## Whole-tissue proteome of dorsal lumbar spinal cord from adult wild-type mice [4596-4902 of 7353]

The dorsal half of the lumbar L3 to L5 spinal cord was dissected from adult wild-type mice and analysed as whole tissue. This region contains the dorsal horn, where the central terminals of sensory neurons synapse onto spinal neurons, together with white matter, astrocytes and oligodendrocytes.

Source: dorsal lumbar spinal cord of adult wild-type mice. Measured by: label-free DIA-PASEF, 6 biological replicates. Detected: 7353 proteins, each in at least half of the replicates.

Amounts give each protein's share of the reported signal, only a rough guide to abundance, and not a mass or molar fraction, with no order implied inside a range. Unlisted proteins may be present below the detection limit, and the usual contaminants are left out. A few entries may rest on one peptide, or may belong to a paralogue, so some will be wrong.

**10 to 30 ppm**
- Abcb6
- Adam15
- Adar
- Adgra1
- Adgrl2
- Adrbk2
- Akap9
- Alox12
- Amacr
- Amdhd2
- Amot
- Anapc2
- Ankrd13a
- Ankrd34b
- Ankrd40
- Anks1a
- Arhgap21
- Arhgap6
- Arhgdib
- Arl4c
- Arvcf
- Atxn7l3b
- Bloc1s2
- Bnip3
- Ca10
- Cars2
- Ccdc91
- Ccm2
- Ccnb1
- Ccnh
- Cdc42ep2
- Cdk17
- Cept1
- Cert1
- Cfap300
- Chchd2
- Chrm2
- Clec16a
- Clic5
- Cln8
- Clstn3
- Cnksr2
- Cnnm3
- Cnpy4
- Cntnap4
- Cog5
- Cpsf1
- Csnk1g2
- Ctu2
- Cutc
- Cybc1
- Cyp2j6
- Cyp2s1
- Dagla
- Dbh
- Dbndd2
- Ddx21
- Dennd4c
- Dennd5b
- Deptor
- Dgka
- Dgkh
- Dhrs11
- Dixdc1
- Dlgap4
- Dmbt1
- Dnajb12
- Dpcd
- Ebag9
- Ehbp1
- Eif1b
- Eif4e2
- Elac2
- Elp5
- Ensa
- Entpd1
- Eral1
- Evi5
- Fam210b
- Fam91a1
- Fbxo10
- Fundc1
- Gab2
- Galk2
- Galnt2
- Gas6
- Gfra2
- Gls2
- Gna14
- Gnpnat1
- Gorasp1
- Gprin3
- Grip1
- Grk6
- Gstt2
- Gtpbp4
- Herc2
- Herc4
- Hikeshi
- Hmga1
- Hmgb2
- Hs1bp3
- Htatip2
- Ik
- Il6st
- Ilkap
- Inpp5k
- Insr
- Ip6k1
- Iqgap1
- Iqsec2
- Irf3
- Itch
- Itga7
- Itgb2
- Kcnd3
- Kcnma1
- Khdrbs2
- Kif1b
- Kif1c
- Kif26a
- Klhdc9
- Klhl26
- Larp4b
- Larp7
- Lhpp
- Lipe
- Lmln
- Lpcat1
- Lpcat3
- Lrrc8b
- Lrrfip1
- Lss
- Lyrm1
- Lyst
- Macrod2
- Maea
- Man2a2
- Mars2
- Mcrip1
- Mcur1
- Micu2
- Mief1
- Miga1
- Mks1
- Mme
- Morc4
- Mrpl20
- Mrpl42
- Mrps24
- Mrtfb
- Msto1
- Mta1
- Mthfd2l
- Mtmr6
- Mtpap
- Nars2
- Ncf1
- Nek3
- Nenf
- Neto2
- Ngly1
- Niban1
- Npc1l1
- Nrxn2
- Nsg1
- Nt5c1a
- Nub1
- Nubpl
- Nucks1
- Nup54
- Nwd2
- Nxf1
- P33monox
- Pag1
- Pak4
- Palm3
- Palmd
- Parn
- Patj
- Pbxip1
- Pcmtd1
- Pdcd4
- Pde4dip
- Pex19
- Phactr4
- Phldb1
- Pi4kb
- Pid1
- Pik3r2
- Plcd4
- Polr2b
- Polr2c
- Pom121
- Ppih
- Ppp1r16a
- Ppp6r1
- Prkci
- Prpf4b
- Ptbp3
- Ptk7
- Ptn
- Ptpdc1
- Ptpn1
- Purg
- R3hcc1l
- Rabgap1l
- Ralyl
- Ranbp6
- Rbsn
- Rdh13
- Rhoc
- Rilpl1
- Rit2
- Rnf114
- Rnf123
- Rnf220
- Rpl39
- Rps6kb1
- Rrm2b
- Rusf1
- Rwdd2a
- S100a9
- Sat2
- Sbf2
- Scn3b
- Sdhaf2
- Sdsl
- Sec16a
- Selenom
- Selenow
- Sema6d
- Senp8
- Sfswap
- Shank3
- Shc2
- Shc3
- Slc25a21
- Slc25a29
- Slc25a32
- Slc25a40
- Slc29a2
- Slc38a2
- Slc4a2
- Slitrk1
- Slitrk4
- Smad4
- Snrpc
- Sntb2
- Snx10
- Spag7
- Spg21
- Sptlc2
- Srd5a3
- Srpra
- Stambpl1
- Surf6
- Syndig1
- Taok3
- Tax1bp1
- Tbc1d10a
- Tbc1d22a
- Tbl1x
- Tceal5
- Tfb1m
- Tgfbrap1
- Thoc3
- Thumpd3
- Timm10b
- Timm21
- Tm9sf1
- Tmem132e
- Tmem201
- Tmem223
- Tmem242
- Tmem41a
- Tmem50b
- Tmem9b
- Tnks1bp1
- Tomm6
- Tpgs2
- Trak1
- Trappc14
- Trappc2
- Trarg1
- Trmt5
- Tsc22d4
- Ttc19
- Ttc27
- Ubac1
- Ubap2l
- Ubr2
- Unc5c
- Upp1
- Uvrag
- Vamp5
- Wars2
- Wdr45b
- Wdr5
- Wdr81
- Ybx3
- Yipf4
- Ylpm1
- Zc3h14
- Zdhhc13/Zdhhc17
- Zer1
- Znf385a